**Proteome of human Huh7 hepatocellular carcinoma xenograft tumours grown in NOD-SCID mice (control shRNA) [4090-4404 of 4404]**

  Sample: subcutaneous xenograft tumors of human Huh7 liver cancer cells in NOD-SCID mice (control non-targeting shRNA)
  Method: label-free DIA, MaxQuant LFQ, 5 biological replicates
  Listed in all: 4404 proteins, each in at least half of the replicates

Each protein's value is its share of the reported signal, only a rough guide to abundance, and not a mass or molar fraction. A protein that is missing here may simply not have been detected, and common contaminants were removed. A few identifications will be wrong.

| Rank | Gene name | Share (ppm) | Found in |
| --- | --- | --- | --- |
| 4090 | MARK2 | 12 | 3/5 |
| 4091 | APIP | 12 | 3/5 |
| 4092 | PDZD11 | 12 | 3/5 |
| 4093 | PDP1 | 12 | 5/5 |
| 4094 | SEC24D | 12 | 3/5 |
| 4095 | DHX8 | 12 | 5/5 |
| 4096 | CHUK | 12 | 5/5 |
| 4097 | HAUS4 | 12 | 3/5 |
| 4098 | VPS53 | 12 | 5/5 |
| 4099 | YIPF3 | 12 | 3/5 |
| 4100 | ERAP1 | 12 | 5/5 |
| 4101 | HSF1 | 12 | 4/5 |
| 4102 | BCL10 | 12 | 3/5 |
| 4103 | CNNM4 | 12 | 3/5 |
| 4104 | OCLN | 12 | 5/5 |
| 4105 | LRRC20 | 12 | 4/5 |
| 4106 | SDAD1 | 12 | 3/5 |
| 4107 | BAG4 | 12 | 4/5 |
| 4108 | PAIP2 | 12 | 4/5 |
| 4109 | BLOC1S4 | 12 | 4/5 |
| 4110 | RP2 | 12 | 4/5 |
| 4111 | ATF7IP | 12 | 5/5 |
| 4112 | POMGNT2 | 12 | 4/5 |
| 4113 | CEP55 | 12 | 5/5 |
| 4114 | AUP1 | 12 | 3/5 |
| 4115 | VPS11 | 12 | 3/5 |
| 4116 | ZNHIT6 | 12 | 4/5 |
| 4117 | HSD17B8 | 12 | 4/5 |
| 4118 | NUDT3 | 12 | 3/5 |
| 4119 | DNAJC21 | 12 | 4/5 |
| 4120 | SLIT2 | 12 | 5/5 |
| 4121 | RANBP10 | 12 | 5/5 |
| 4122 | IQGAP3 | 12 | 4/5 |
| 4123 | INTS12 | 12 | 4/5 |
| 4124 | NAA35 | 11 | 4/5 |
| 4125 | NOM1 | 11 | 4/5 |
| 4126 | MGAT2 | 11 | 3/5 |
| 4127 | WAC | 11 | 3/5 |
| 4128 | INTS5 | 11 | 5/5 |
| 4129 | EI24 | 11 | 3/5 |
| 4130 | DMAP1 | 11 | 5/5 |
| 4131 | SHC1 | 11 | 5/5 |
| 4132 | GPT2 | 11 | 4/5 |
| 4133 | SUSD5 | 11 | 3/5 |
| 4134 | LDAH | 11 | 5/5 |
| 4135 | UTP11 | 11 | 4/5 |
| 4136 | ABCB7 | 11 | 4/5 |
| 4137 | PLCG2 | 11 | 4/5 |
| 4138 | NACC1 | 11 | 4/5 |
| 4139 | TP53I3 | 11 | 3/5 |
| 4140 | SLAIN2 | 11 | 3/5 |
| 4141 | ARID3B | 11 | 4/5 |
| 4142 | RABEPK | 11 | 3/5 |
| 4143 | Mgu | 11 | 4/5 |
| 4144 | ECD | 11 | 5/5 |
| 4145 | ZNF281 | 11 | 5/5 |
| 4146 | GTPBP10 | 11 | 3/5 |
| 4147 | MAP2K6 | 11 | 4/5 |
| 4148 | REPIN1 | 11 | 4/5 |
| 4149 | MTFR1L | 11 | 3/5 |
| 4150 | PCCA | 11 | 5/5 |
| 4151 | SUOX | 11 | 3/5 |
| 4152 | AKT2 | 11 | 3/5 |
| 4153 | VPS33B | 11 | 5/5 |
| 4154 | ELMOD2 | 11 | 3/5 |
| 4155 | PTPMT1 | 11 | 4/5 |
| 4156 | LDLR | 11 | 5/5 |
| 4157 | DPH1 | 11 | 5/5 |
| 4158 | ABAT | 11 | 3/5 |
| 4159 | PIK3C3 | 11 | 5/5 |
| 4160 | VAV2 | 11 | 3/5 |
| 4161 | ZBTB8OS | 11 | 3/5 |
| 4162 | PISD | 11 | 3/5 |
| 4163 | PARD3 | 11 | 5/5 |
| 4164 | NBAS | 11 | 4/5 |
| 4165 | PTGR2 | 11 | 3/5 |
| 4166 | SPDL1 | 11 | 4/5 |
| 4167 | ITCH | 11 | 4/5 |
| 4168 | BRD8 | 11 | 5/5 |
| 4169 | MAOB | 11 | 4/5 |
| 4170 | ERLEC1 | 11 | 4/5 |
| 4171 | ITPR3 | 11 | 5/5 |
| 4172 | ARL6 | 11 | 5/5 |
| 4173 | RMND5A | 11 | 4/5 |
| 4174 | CFAP298 | 10 | 3/5 |
| 4175 | NCKIPSD | 10 | 5/5 |
| 4176 | CAMK2G | 10 | 3/5 |
| 4177 | CTSA | 10 | 3/5 |
| 4178 | NT5C3B | 10 | 3/5 |
| 4179 | IAH1 | 10 | 3/5 |
| 4180 | RFTN1 | 10 | 3/5 |
| 4181 | MARS2 | 10 | 4/5 |
| 4182 | NOL8 | 10 | 4/5 |
| 4183 | MED19 | 10 | 5/5 |
| 4184 | NAGLU | 10 | 4/5 |
| 4185 | METTL15 | 10 | 3/5 |
| 4186 | COQ5 | 10 | 3/5 |
| 4187 | ALG13 | 10 | 4/5 |
| 4188 | FBXL18 | 10 | 5/5 |
| 4189 | SMC5 | 10 | 5/5 |
| 4190 | GALNS | 10 | 5/5 |
| 4191 | OARD1 | 10 | 3/5 |
| 4192 | C17orf75 | 10 | 3/5 |
| 4193 | CHTF18 | 10 | 5/5 |
| 4194 | SPINDOC | 10 | 3/5 |
| 4195 | SNX7 | 10 | 5/5 |
| 4196 | GPC1 | 10 | 4/5 |
| 4197 | CARMIL1 | 9.9 | 3/5 |
| 4198 | GOLM2 | 9.9 | 3/5 |
| 4199 | XIAP | 9.9 | 4/5 |
| 4200 | PARVB | 9.9 | 4/5 |
| 4201 | RARS2 | 9.9 | 5/5 |
| 4202 | OTUD7B | 9.8 | 4/5 |
| 4203 | PHF8 | 9.8 | 3/5 |
| 4204 | ANKRD13A | 9.8 | 4/5 |
| 4205 | PTCD1 | 9.8 | 4/5 |
| 4206 | BET1L | 9.8 | 4/5 |
| 4207 | RETREG3 | 9.8 | 3/5 |
| 4208 | DHX33 | 9.7 | 4/5 |
| 4209 | EFHD1 | 9.7 | 3/5 |
| 4210 | TP53BP2 | 9.7 | 5/5 |
| 4211 | NLRX1 | 9.7 | 5/5 |
| 4212 | SULT2A1 | 9.7 | 3/5 |
| 4213 | RAB3A | 9.6 | 3/5 |
| 4214 | TMED8 | 9.6 | 3/5 |
| 4215 | MAN1B1 | 9.6 | 3/5 |
| 4216 | EPB41L5 | 9.6 | 4/5 |
| 4217 | EIPR1 | 9.5 | 4/5 |
| 4218 | RBSN | 9.5 | 5/5 |
| 4219 | YOD1 | 9.5 | 3/5 |
| 4220 | ASL | 9.5 | 4/5 |
| 4221 | TBK1 | 9.5 | 3/5 |
| 4222 | GPR89B/GPR89A | 9.5 | 4/5 |
| 4223 | MAPKAPK3 | 9.5 | 3/5 |
| 4224 | RAB31 | 9.4 | 3/5 |
| 4225 | DNMT3A | 9.4 | 5/5 |
| 4226 | FYCO1 | 9.3 | 5/5 |
| 4227 | TCP11L1 | 9.3 | 5/5 |
| 4228 | PALM | 9.2 | 3/5 |
| 4229 | STAU2 | 9.2 | 4/5 |
| 4230 | CCDC9 | 9.2 | 5/5 |
| 4231 | RAB23 | 9.2 | 3/5 |
| 4232 | CCDC85C | 9.2 | 3/5 |
| 4233 | KLRG2 | 9.2 | 3/5 |
| 4234 | MTA3 | 9.2 | 4/5 |
| 4235 | MCUR1 | 9.1 | 3/5 |
| 4236 | HIP1R | 9.1 | 3/5 |
| 4237 | SPRYD7 | 9.1 | 3/5 |
| 4238 | TAOK1 | 9.1 | 4/5 |
| 4239 | DAGLB | 9.1 | 5/5 |
| 4240 | B3GAT3 | 9 | 3/5 |
| 4241 | AVL9 | 9 | 3/5 |
| 4242 | PARN | 9 | 3/5 |
| 4243 | MT-ND5 | 9 | 3/5 |
| 4244 | LTBP4 | 8.9 | 3/5 |
| 4245 | KIF13B | 8.9 | 4/5 |
| 4246 | BAG1 | 8.9 | 4/5 |
| 4247 | TAF4 | 8.9 | 3/5 |
| 4248 | TMEM201 | 8.9 | 3/5 |
| 4249 | ARFGEF2 | 8.9 | 3/5 |
| 4250 | PAK4 | 8.9 | 3/5 |
| 4251 | VWA8 | 8.8 | 4/5 |
| 4252 | EP300 | 8.8 | 4/5 |
| 4253 | POGLUT1 | 8.8 | 5/5 |
| 4254 | TTI2 | 8.7 | 4/5 |
| 4255 | CDK5RAP1 | 8.7 | 4/5 |
| 4256 | PLIN2 | 8.7 | 3/5 |
| 4257 | CBX2 | 8.7 | 3/5 |
| 4258 | PPCDC | 8.7 | 4/5 |
| 4259 | DSCC1 | 8.7 | 4/5 |
| 4260 | TNFRSF10B | 8.7 | 5/5 |
| 4261 | COL6A3 | 8.7 | 3/5 |
| 4262 | UBTD2 | 8.7 | 3/5 |
| 4263 | PBX2 | 8.7 | 3/5 |
| 4264 | MBD2 | 8.6 | 3/5 |
| 4265 | GLE1 | 8.6 | 3/5 |
| 4266 | GOLGA4 | 8.6 | 5/5 |
| 4267 | TRAPPC13 | 8.5 | 3/5 |
| 4268 | ALG10B/ALG10 | 8.5 | 3/5 |
| 4269 | FERMT3 | 8.5 | 3/5 |
| 4270 | CRTC2 | 8.5 | 3/5 |
| 4271 | BCL2L12 | 8.5 | 4/5 |
| 4272 | EPHX2 | 8.5 | 3/5 |
| 4273 | PRPF39 | 8.5 | 3/5 |
| 4274 | UNG | 8.5 | 3/5 |
| 4275 | MLLT1 | 8.4 | 3/5 |
| 4276 | PI4KB | 8.4 | 3/5 |
| 4277 | MYOM1 | 8.4 | 3/5 |
| 4278 | BEND3 | 8.4 | 3/5 |
| 4279 | ARMC8 | 8.4 | 4/5 |
| 4280 | UXT | 8.3 | 3/5 |
| 4281 | MAP2K7 | 8.3 | 3/5 |
| 4282 | DIS3L2 | 8.3 | 3/5 |
| 4283 | TCEAL8 | 8.3 | 3/5 |
| 4284 | NUMB | 8.3 | 3/5 |
| 4285 | MED24 | 8.3 | 4/5 |
| 4286 | PTPN9 | 8.2 | 4/5 |
| 4287 | TBC1D10A | 8.2 | 3/5 |
| 4288 | PPIL2 | 8.2 | 4/5 |
| 4289 | TMEM126B | 8.1 | 3/5 |
| 4290 | NFATC2IP | 8.1 | 3/5 |
| 4291 | MTARC2 | 8.1 | 4/5 |
| 4292 | RAD51AP1 | 8 | 3/5 |
| 4293 | SERPIND1 | 8 | 3/5 |
| 4294 | VTN | 8 | 3/5 |
| 4295 | SNX8 | 7.9 | 3/5 |
| 4296 | SPNS1 | 7.9 | 3/5 |
| 4297 | PCID2 | 7.9 | 3/5 |
| 4298 | SLC12A4 | 7.8 | 4/5 |
| 4299 | KNTC1 | 7.8 | 3/5 |
| 4300 | APP | 7.8 | 3/5 |
| 4301 | MEIS1 | 7.8 | 3/5 |
| 4302 | RNF14 | 7.7 | 4/5 |
| 4303 | ZNF629 | 7.6 | 3/5 |
| 4304 | PCBD2 | 7.6 | 3/5 |
| 4305 | SLC35F2 | 7.6 | 3/5 |
| 4306 | PLTP | 7.6 | 4/5 |
| 4307 | VRK2 | 7.5 | 3/5 |
| 4308 | ZNF687 | 7.5 | 3/5 |
| 4309 | IFT74 | 7.5 | 4/5 |
| 4310 | H6PD | 7.5 | 4/5 |
| 4311 | AKAP9 | 7.5 | 5/5 |
| 4312 | BRD7 | 7.5 | 3/5 |
| 4313 | RAB34 | 7.4 | 5/5 |
| 4314 | TXNDC15 | 7.4 | 3/5 |
| 4315 | TARS3 | 7.3 | 4/5 |
| 4316 | LMCD1 | 7.3 | 3/5 |
| 4317 | CACNA2D1 | 7.3 | 3/5 |
| 4318 | PARP2 | 7.3 | 3/5 |
| 4319 | MOCS3 | 7.2 | 4/5 |
| 4320 | PIAS1 | 7.2 | 3/5 |
| 4321 | BTN2A1 | 7.2 | 3/5 |
| 4322 | DECR2 | 7.1 | 3/5 |
| 4323 | THADA | 7.1 | 5/5 |
| 4324 | NCK1 | 7.1 | 3/5 |
| 4325 | ZYG11B | 7 | 5/5 |
| 4326 | CENPF | 7 | 5/5 |
| 4327 | SMAD2 | 7 | 3/5 |
| 4328 | THAP11 | 7 | 4/5 |
| 4329 | HSPA2 | 7 | 3/5 |
| 4330 | B4GALT1 | 7 | 3/5 |
| 4331 | MYOF | 6.9 | 3/5 |
| 4332 | MTF2 | 6.9 | 3/5 |
| 4333 | TAF5 | 6.9 | 4/5 |
| 4334 | ORC5 | 6.8 | 3/5 |
| 4335 | NSRP1 | 6.8 | 3/5 |
| 4336 | CD55 | 6.8 | 3/5 |
| 4337 | ATP6V0A2 | 6.8 | 3/5 |
| 4338 | STK38 | 6.7 | 3/5 |
| 4339 | PLEKHF1 | 6.7 | 3/5 |
| 4340 | CAMKK2 | 6.6 | 3/5 |
| 4341 | OMA1 | 6.6 | 3/5 |
| 4342 | ZFYVE16 | 6.6 | 5/5 |
| 4343 | SKP2 | 6.6 | 3/5 |
| 4344 | MAEA | 6.6 | 3/5 |
| 4345 | MOSPD2 | 6.6 | 3/5 |
| 4346 | METTL5 | 6.6 | 3/5 |
| 4347 | TYSND1 | 6.5 | 3/5 |
| 4348 | THEM4 | 6.5 | 3/5 |
| 4349 | DENND6A | 6.5 | 3/5 |
| 4350 | FHIP2A | 6.5 | 3/5 |
| 4351 | RFX5 | 6.5 | 3/5 |
| 4352 | AGXT | 6.5 | 3/5 |
| 4353 | RBM19 | 6.4 | 4/5 |
| 4354 | TMEM259 | 6.4 | 3/5 |
| 4355 | TAF6 | 6.4 | 3/5 |
| 4356 | ITGA1 | 6.3 | 5/5 |
| 4357 | MUL1 | 6.3 | 3/5 |
| 4358 | FMOD | 6.3 | 3/5 |
| 4359 | OSBPL3 | 6.3 | 3/5 |
| 4360 | ANGEL2 | 6.3 | 3/5 |
| 4361 | DSN1 | 6.2 | 3/5 |
| 4362 | GRPEL2 | 6.2 | 3/5 |
| 4363 | SMG8 | 6.2 | 3/5 |
| 4364 | LUZP1 | 6.2 | 4/5 |
| 4365 | TAF6L | 6.2 | 3/5 |
| 4366 | LRCH3 | 6.1 | 3/5 |
| 4367 | GFER | 6.1 | 3/5 |
| 4368 | USP28 | 6 | 3/5 |
| 4369 | CCDC8 | 6 | 3/5 |
| 4370 | BORCS6 | 5.9 | 3/5 |
| 4371 | PACS1 | 5.9 | 3/5 |
| 4372 | VCPIP1 | 5.9 | 3/5 |
| 4373 | CDKN2AIP | 5.9 | 3/5 |
| 4374 | NCOR2 | 5.8 | 3/5 |
| 4375 | KMT2A | 5.8 | 3/5 |
| 4376 | ZNF354A/ZNF354B | 5.8 | 3/5 |
| 4377 | DIP2B | 5.8 | 3/5 |
| 4378 | PIK3C2A | 5.7 | 4/5 |
| 4379 | DOCK1 | 5.7 | 3/5 |
| 4380 | NEDD1 | 5.6 | 3/5 |
| 4381 | PTDSS2 | 5.5 | 3/5 |
| 4382 | TNRC6B | 5.4 | 3/5 |
| 4383 | SYK | 5.4 | 3/5 |
| 4384 | EMILIN1 | 5.4 | 3/5 |
| 4385 | TADA3 | 5.4 | 3/5 |
| 4386 | IGFBP2 | 5.3 | 3/5 |
| 4387 | BUB1B | 5.3 | 3/5 |
| 4388 | NDC80 | 5.3 | 3/5 |
| 4389 | PPOX | 5.3 | 3/5 |
| 4390 | TRIO | 5.2 | 3/5 |
| 4391 | C1orf50 | 5.2 | 3/5 |
| 4392 | SUPT7L | 5.2 | 3/5 |
| 4393 | MORC2 | 5.1 | 3/5 |
| 4394 | WNK2 | 5 | 3/5 |
| 4395 | EOGT | 4.9 | 4/5 |
| 4396 | IP6K1 | 4.9 | 3/5 |
| 4397 | HERC2 | 4.7 | 3/5 |
| 4398 | ABLIM1 | 4.6 | 3/5 |
| 4399 | MTMR14 | 4.3 | 3/5 |
| 4400 | ERCC4 | 3.9 | 3/5 |
| 4401 | BRD1 | 3.8 | 3/5 |
| 4402 | MTMR9 | 3.2 | 3/5 |
| 4403 | PIGG | 2.8 | 3/5 |
| 4404 | TRIM47 | 2.6 | 3/5 |